PLA2G15 (Lysosomal phospholipase A and acyltransferase), Homo sapiens (entries 1 to 208 of 416)

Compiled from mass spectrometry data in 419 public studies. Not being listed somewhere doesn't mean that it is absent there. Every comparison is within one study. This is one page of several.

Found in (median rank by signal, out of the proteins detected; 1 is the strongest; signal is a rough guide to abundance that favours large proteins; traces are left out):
- microglia [no. 840 of 7200 (1 study)]
- pancreatic stellate cells [no. 700 of 4200 (1 study)]
- vitreous humor [no. 300 of 640 (1 study)]
- iPSC-derived macrophages [no. 890 of 4500 (4 studies, 720 to 1300)]
- aqueous humor [no. 460 of 1100 (3 studies, 340 to 530)]
- iPSC-derived microglia [no. 1000 of 4800 (4 studies, 430 to 2600)]
- iPSC-derived endothelial cells [no. 1300 of 6700 (1 study)]
- urine [no. 750 of 2000 (7 studies, 410 to 850)]
- cardiac microtissue [no. 1000 of 3300 (1 study)]
- myotubes [no. 1300 of 4800 (1 study)]
- valve interstitial cells [no. 1700 of 7600 (1 study)]
- melanoma cells [no. 1700 of 7400 (1 study)]
- iPSC-derived astrocytes [no. 1700 of 6800 (4 studies, 440 to 2700)]
- monocyte-derived macrophages [no. 1600 of 5700 (6 studies, 720 to 2400)]
- blood outgrowth endothelial cells [no. 2000 of 8300 (1 study)]
- iPSC-derived neurons [no. 1800 of 6900 (3 studies, 210 to 2800)]
- hepatocyte-like cells [no. 1300 of 3300 (1 study)]
- pancreatic duct-like organoids [no. 1600 of 5200 (2 studies, 980 to 2200)]
- choroid plexus organoids [no. 1800 of 6300 (1 study)]
- astrocytes [no. 1700 of 5600 (1 study)]
- cerebrospinal fluid [no. 850 of 1300 (5 studies, 670 to 1100)]
- astrocytes (Homo sapiens with Human immunodeficiency virus 1 with Severe acute respiratory syndrome coronavirus 2) [no. 1700 of 5600 (1 study)]
- soleus muscle [no. 1800 of 5800 (1 study)]
- cardiac endothelial cells [no. 2200 of 8400 (1 study)]
- kidney tubular epithelial cells [no. 2300 of 9200 (1 study)]
- pheochromocytoma cells [no. 1500 of 3600 (1 study)]
- cholangiocytes [no. 2100 of 7500 (1 study)]
- astrocytes (Homo sapiens with Severe acute respiratory syndrome coronavirus 2) [no. 1900 of 5600 (1 study)]
- endothelial colony forming cells [no. 2300 of 8300 (1 study)]
- iPSC-derived dopaminergic neurons [no. 2400 of 8800 (1 study)]
- pancreatic β-like cell spheroids [no. 1300 of 2400 (1 study)]
- cervical squamous cell carcinoma cells [no. 2100 of 6300 (1 study)]
- bronchoalveolar lavage fluid [no. 1200 of 2000 (1 study)]
- kidney endothelial cells [no. 2500 of 8500 (1 study)]
- synovial fibroblasts [no. 2100 of 6000 (1 study)]
- MRC-5 cells [no. 2100 of 5900 (1 study)]
- T47D cells [no. 2100 of 5600 (3 studies, 1300 to 3200)]
- lung endothelial cells [no. 2600 of 8500 (1 study)]
- liver endothelial cells [no. 2600 of 8400 (1 study)]
- iPSC-derived astrocytes (Homo sapiens with JC polyomavirus) [no. 2500 of 7600 (1 study)]
- proximal tubular epithelial cells [no. 2300 of 6400 (1 study)]
- diffuse intrinsic pontine glioma cells [no. 1800 of 3800 (1 study)]
- lentoid bodies [no. 2800 of 8700 (1 study)]
- cardiac fibroblasts [no. 1900 of 3900 (1 study)]
- ReN-derived astrocytes [no. 1500 of 2300 (1 study)]
- IMR-90 cells [no. 2600 of 7500 (1 study)]
- lung microvascular endothelial cells [no. 2100 of 4600 (1 study)]
- aortic endothelial cells [no. 2800 of 8600 (1 study)]
- HFF-1 cells [no. 2600 of 7200 (2 studies, 2400 to 2900)]
- glioblastoma primary cells [no. 1800 of 3200 (1 study)]
- MRC-5 cells (Homo sapiens with Simian adenovirus Y25 with Severe acute respiratory syndrome coronavirus 2) [no. 2400 of 5900 (1 study)]
- MV4-11 cells [no. 2700 of 7400 (3 studies, 2500 to 5200)]
- MM.1S cells [no. 2700 of 7000 (3 studies, 2200 to 5200)]
- macrophages [no. 2000 of 3600 (2 studies, 1300 to 2700)]
- glioblastoma cells [no. 2800 of 7200 (3 studies, 1900 to 4600)]
- ARPE-19 cells [no. 2700 of 6600 (2 studies, 2000 to 3300)]
- LNCaP cells [no. 3100 of 8800 (1 study)]
- cultured adipocytes [no. 2600 of 6000 (1 study)]
- WI-38 cells [no. 1700 of 2500 (1 study)]
- dermal fibroblasts [no. 2600 of 5800 (7 studies, 1600 to 3300)]
- brain endothelial cells [no. 3100 of 8500 (1 study)]
- OPM-2 cells [no. 3000 of 8100 (1 study)]
- podocytes [no. 1700 of 2400 (1 study)]
- GAMG cells [no. 2800 of 6600 (1 study)]
- iPSC-derived midbrain dopaminergic neurons [no. 2800 of 6800 (2 studies, 1600 to 4100)]
- stem cell-derived islets [no. 2400 of 4700 (1 study)]
- induced hepatocytes [no. 2700 of 5900 (1 study)]
- induced neurons [no. 2900 of 6700 (4 studies, 1100 to 4500)]
- iPSC-derived myoblasts [no. 2700 of 5700 (1 study)]
- pleura [no. 2600 of 5500 (1 study)]
- keratinocytes [no. 2300 of 4000 (1 study)]
- left ventricle myocardium [no. 1900 of 2800 (1 study)]
- skeletal muscle myotubes [no. 2100 of 3300 (1 study)]
- renal proximal tubular epithelial cells (Homo sapiens with BK polyomavirus) [no. 2900 of 6400 (1 study)]
- heart left ventricle [no. 3000 of 6800 (2 studies, 1900 to 4000)]
- foreskin fibroblasts [no. 2500 of 4800 (1 study)]
- aortic smooth muscle cells [no. 2600 of 5300 (1 study)]
- HUVEC [no. 3200 of 7500 (4 studies, 1600 to 4200)]
- Hs 578T cells [no. 2800 of 5600 (2 studies, 1900 to 3600)]
- HMC3 cells [no. 3300 of 8100 (2 studies, 2600 to 4000)]
- coronary artery smooth muscle cells [no. 2200 of 3400 (1 study)]
- iPSC-derived cardiomyocytes [no. 3000 of 6500 (1 study)]
- granulosa cells [no. 2800 of 5700 (1 study)]
- renal proximal tubular epithelial cells [no. 3000 of 6400 (1 study)]
- hepatic stellate cells [no. 3100 of 6400 (1 study)]
- HFF-1 cells (Homo sapiens with Human betaherpesvirus 5) [no. 2700 of 5100 (1 study)]
- cerebral organoids [no. 3200 of 6800 (3 studies, 1800 to 3600)]
- bone marrow mesenchymal stromal cells [no. 3000 of 5800 (1 study)]
- skin fibroblasts [no. 3000 of 5700 (3 studies, 1300 to 4500)]
- cardiac organoids [no. 2900 of 5200 (2 studies, 2600 to 3100)]
- HepG2 cells [no. 3400 of 7400 (14 studies, middle half 3000 to 3900)]
- mesenchymal stem cells [no. 2300 of 3300 (1 study)]
- AML cells [no. 3200 of 6300 (2 studies, 3100 to 3300)]
- MEL202 R625G-DEG cells [no. 3600 of 7900 (1 study)]
- SK-BR-3 cells [no. 3000 of 5600 (1 study)]
- placenta barrier model [no. 3400 of 7000 (1 study)]
- K562 cells [no. 3600 of 7700 (9 studies, middle half 3200 to 4300)]
- interventricular septum [no. 3000 of 5400 (1 study)]
- KYSE-270 cells [no. 3800 of 8300 (1 study)]
- WaGa cells (Homo sapiens with Merkel cell polyomavirus) [no. 2600 of 4000 (1 study)]
- dermal microvascular endothelial cells [no. 3400 of 6700 (2 studies, 2600 to 4200)]
- LGG275 astrocytoma cells [no. 3000 of 5300 (1 study)]
- U2OS cells [no. 3700 of 7600 (7 studies, 2600 to 5800)]
- TEX cells [no. 3500 of 6800 (1 study)]
- BT-474 cells [no. 3200 of 5800 (4 studies, 1400 to 4000)]
- left ventricle [no. 3300 of 6200 (3 studies, 3200 to 4300)]
- pluripotent stem cells [no. 3200 of 5600 (1 study)]
- hESC-derived organoids [no. 3600 of 7200 (1 study)]
- U251 cells [no. 3500 of 6600 (2 studies, 2600 to 4300)]
- BT-20 cells [no. 3800 of 8100 (1 study)]
- U-87 MG cells [no. 3800 of 7900 (2 studies, 2900 to 4700)]
- DLD-1 cells [no. 4200 of 9300 (2 studies, 3500 to 4800)]
- iPSC-derived cortical neurons [no. 2900 of 4600 (1 study)]
- H441 cells [no. 3800 of 7700 (2 studies, 3800 to 3900)]
- RKO cells [no. 3700 of 7300 (1 study)]
- brain organoids (Homo sapiens with Oropouche virus) [no. 3100 of 5200 (1 study)]
- anterior lens capsule [no. 3200 of 5500 (1 study)]
- EA.hy926 cells [no. 3900 of 7900 (2 studies, 3800 to 4000)]
- LS1034 cells [no. 3900 of 7900 (1 study)]
- RCC4 cells [no. 3500 of 6300 (1 study)]
- AGS cells [no. 3200 of 5300 (3 studies, 2100 to 3700)]
- BT-549 cells [no. 3400 of 5900 (2 studies, 2500 to 4300)]
- heart [no. 2900 of 4200 (1 study)]
- fibroblasts [no. 3800 of 7200 (2 studies, 3100 to 4400)]
- THP-1 macrophages [no. 3300 of 5500 (5 studies, 1500 to 3800)]
- articular chondrocytes [no. 3800 of 7200 (1 study)]
- VL-17A cells [no. 3500 of 6100 (1 study)]
- GSC456 glioblastoma stem cells [no. 3700 of 7000 (1 study)]
- liver [no. 3700 of 6700 (2 studies, 3500 to 3900)]
- umbilical vein endothelial cells [no. 3400 of 5900 (3 studies, 3400 to 3600)]
- neural stem cells [no. 4100 of 8400 (2 studies, 3500 to 4800)]
- SUM159PT cells [no. 3500 of 6000 (2 studies, 3000 to 4100)]
- breast tumor [no. 3700 of 6700 (1 study)]
- kidney [no. 3600 of 6400 (1 study)]
- TT cells [no. 4100 of 8100 (1 study)]
- THP-1 cells [no. 3300 of 5200 (6 studies, 2400 to 4100)]
- MDA-MB-231 cells [no. 4000 of 7700 (7 studies, 3300 to 6400)]
- leukemic stem/progenitor cells [no. 4100 of 7800 (1 study)]
- cancer-associated fibroblasts [no. 3800 of 6700 (2 studies, 3500 to 4100)]
- breast [no. 4000 of 7300 (1 study)]
- MelJuSo cells [no. 3800 of 6700 (1 study)]
- hTERT RPE-1 cells [no. 4100 of 7800 (2 studies)]
- HFFF-TERT fibroblasts (Homo sapiens with Human betaherpesvirus 5) [no. 3900 of 7000 (2 studies, 2500 to 5200)]
- low-grade serous ovarian carcinoma cell lines [no. 3400 of 5500 (1 study)]
- HT-1080 cells [no. 4200 of 8200 (3 studies, 2900 to 4600)]
- brain microvascular endothelial cells [no. 3400 of 5300 (3 studies, 3000 to 4400)]
- LX-2 cells [no. 4000 of 7300 (2 studies, 3700 to 4400)]
- SaOS-2 cells [no. 3500 of 5400 (2 studies, 2600 to 4300)]
- SNU-423 cells [no. 3900 of 6600 (1 study)]
- fibroblasts (Homo sapiens with Human betaherpesvirus 5) [no. 3900 of 6900 (1 study)]
- EBC-1 cells [no. 4000 of 7100 (1 study)]
- induced pluripotent stem cells [no. 4200 of 7700 (6 studies, 1900 to 6000)]
- MCF7 and T47D cells [no. 4100 of 7400 (1 study)]
- 1BR3-hTERT cells [no. 4100 of 7400 (1 study)]
- tumor pericytes [no. 3600 of 5600 (1 study)]
- LP-1 cells [no. 4300 of 8100 (1 study)]
- MDA-MB-231-LM2 cells [no. 3600 of 5600 (1 study)]
- U937 cells [no. 4100 of 7300 (1 study)]
- BJ-5ta cells [no. 3900 of 6400 (1 study)]
- iPSC-derived neural cells [no. 4400 of 8300 (1 study)]
- A-498 cells [no. 4200 of 7400 (1 study)]
- mobilized peripheral blood CD34+ cells [no. 4500 of 8300 (1 study)]
- colorectal cancer organoids [no. 3900 of 6400 (1 study)]
- fibroblasts (Homo sapiens with human cytomegalovirus) [no. 4000 of 6600 (1 study)]
- Flp-In 293 cells [no. 4300 of 7700 (1 study)]
- THP-1 macrophages (Homo sapiens with Vaccinia virus) [no. 4200 of 7200 (1 study)]
- Huh7 cells [no. 4300 of 7600 (7 studies, 3000 to 6000)]
- Ramos cells [no. 4100 of 6800 (1 study)]
- PANC-1 cells [no. 4500 of 8200 (2 studies, 3600 to 5500)]
- SK-N-BE(2) cells [no. 4400 of 7600 (1 study)]
- NB1 cells [no. 4600 of 8300 (2 studies, 3600 to 5500)]
- HEK293T cells [no. 4400 of 7500 (8 studies, middle half 3600 to 5200)]
- neurons [no. 3800 of 5800 (1 study)]
- HAP1 cells [no. 4300 of 7300 (4 studies, 3500 to 5400)]
- JJN-3 cells [no. 4600 of 8400 (1 study)]
- HMy2.C1R cells [no. 4400 of 7700 (1 study)]
- HFFF-TERT fibroblasts [no. 4200 of 6900 (2 studies, 3300 to 5100)]
- MIA PaCa-2 cells [no. 4200 of 6800 (5 studies, 2400 to 4700)]
- OECM-1 cells [no. 4200 of 6700 (1 study)]
- DKFZ-BT66 cells [no. 3800 of 5700 (1 study)]
- osteoblasts [no. 4300 of 7100 (1 study)]
- myocardium [no. 4000 of 6000 (1 study)]
- cortical organoids [no. 4000 of 6100 (1 study)]
- MCF-7 cells [no. 4500 of 7600 (10 studies, middle half 4100 to 5100)]
- lymphoma cell lines [no. 4900 of 9100 (1 study)]
- DKFZ-BT40 cells [no. 3900 of 5600 (1 study)]
- Huh7 cells (Homo sapiens with SARS coronavirus) [no. 4100 of 6500 (1 study)]
- skin tumor [no. 4200 of 6500 (1 study)]
- trophectoderm-like cells [no. 4800 of 8600 (1 study)]
- HEK293 cells [no. 4600 of 7700 (10 studies, middle half 4400 to 5200)]
- telencephalic organoids [no. 4000 of 5900 (1 study)]
- Hep3B2.1-7 cells [no. 4300 of 6600 (1 study)]
- synovial membrane [no. 4400 of 7000 (1 study)]
- embryonic stem cells [no. 4500 of 7200 (5 studies, 1000 to 6200)]
- SW480 cells [no. 4800 of 8200 (2 studies, 4600 to 5000)]
- SW620 cells [no. 4400 of 6800 (3 studies, 4200 to 4400)]
- kidney cortex [no. 4200 of 6200 (1 study)]
- N/TERT-1 keratinocytes [no. 4400 of 6900 (1 study)]
- Flp-In T-REx 293 cells [no. 4900 of 8300 (1 study)]
- HFFF-TERT fibroblasts (Homo sapiens with Vaccinia virus) [no. 4500 of 6900 (2 studies, 3700 to 5200)]
- A375 cells [no. 4500 of 7000 (2 studies, 3800 to 5200)]
- OCI-Ly1 cells [no. 4800 of 7900 (1 study)]
- liver metastasis [no. 4600 of 7000 (1 study)]
- Merkel cell carcinoma xenograft tumor (Homo sapiens with Mus musculus) [no. 5600 of 11000 (1 study)]
- intestinal organoid monolayers (Homo sapiens with microbial community) [no. 4300 of 6300 (1 study)]
- Jurkat cells [no. 4700 of 7500 (5 studies, 680 to 6000)]
- iPSC-derived midbrain progenitor cells [no. 4500 of 6700 (1 study)]
- retinal pigment epithelium [no. 4700 of 7100 (1 study)]